## Annexin (ANXA5), Salmo salar

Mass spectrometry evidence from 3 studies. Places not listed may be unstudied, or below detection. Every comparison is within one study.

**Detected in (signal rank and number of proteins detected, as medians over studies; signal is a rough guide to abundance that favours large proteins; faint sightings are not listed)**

- pituitary gland	#24 of 9400 (1 study)
- telencephalon	#95 of 9700 (1 study)
- skin mucus	#89 of 860 (1 study)
- cerebellum	#500 of 9300 (1 study)
- medulla oblongata	#500 of 9100 (1 study)
- optic tectum	#630 of 9400 (1 study)
- foodcrust	#120 of 190 (1 study)